Dolk Dolichol kinase in Mus musculus [Q8R2Y3]

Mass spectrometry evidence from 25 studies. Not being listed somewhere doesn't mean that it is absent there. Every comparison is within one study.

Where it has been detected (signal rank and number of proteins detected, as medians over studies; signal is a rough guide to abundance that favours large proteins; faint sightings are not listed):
• cardiomyocytes; rank 2700 of 5500 (1 study)
• gonadal white adipocytes; rank 3800 of 7600 (1 study)
• brain; rank 3500 of 6300 (4 studies, 2300 to 3900)
• brown adipose tissue; rank 3400 of 6100 (3 studies, 2300 to 4400)
• primary neurons; rank 4400 of 9200 (1 study)
• adipose tissue; rank 3700 of 6500 (1 study)
• brain endothelial cells; rank 4000 of 7200 (1 study)
• subcutaneous adipose tissue; rank 4400 of 8700 (1 study)
• visceral adipose tissue; rank 4600 of 8700 (1 study)
• NIH-3T3 cells; rank 4200 of 6800 (1 study)
• retina; rank 3900 of 5800 (1 study)
• blood myeloid cells; rank 4100 of 6000 (1 study)
• liver; rank 5200 of 7900 (4 studies, 3900 to 5900)
• colon; rank 6100 of 8800 (1 study)

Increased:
• primary CD4+ T cells from mice transduced with an empty vector | CD3/CD28 activation for 24 h vs non-stimulated, empty vector | quantified only in Control 24 h (n=4)
• primary CD4+ T cells from mice transduced with an empty vector | CD3/CD28 activation for 48 h vs non-stimulated, empty vector | quantified only in Control 48 h (n=4)
• kidney of mice with hepatocyte-specific Uox deletion and control mice | liver-specific Uox knockout vs control | 1.6× (n=6)
• liver of male C57BL/6 mice | NPLC0393 vs no NPLC0393, both with CCl4 | 2.6× (n=3)
• cytoplasmic fraction of livers from 3-month-old C57BL/6 mice | hepatocyte-specific Atg7 knockout vs control | 1.7×
• cytoplasmic fraction of livers from 3-month-old C57BL/6 mice | hepatocyte Atg7 knockout with p62 S351A vs control | 1.5×
• cytoplasmic fraction of livers from 3-month-old C57BL/6 mice | hepatocyte Atg7 knockout with p62 T352A vs control | 1.5×

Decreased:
• brain of C57BL/6J mice | 4 weeks vs 1 week of age | 1.8× (n=9)
• medium conditioned for 24 h by gonadal white adipose tissue adipocytes from high-fat-diet-fed mice | medium from Atg7 knockout adipocytes vs medium from wild type adipocytes, both on high-fat diet | 1.9× (n=4)
• liver of male C57BL/6 mice | CCl4 vs olive oil control | 1.8× (n=3)
• mouse macrophages in culture | Neisseria OMVs (50 µg/mL, 24 h) vs PBS | 3.4× (n=3)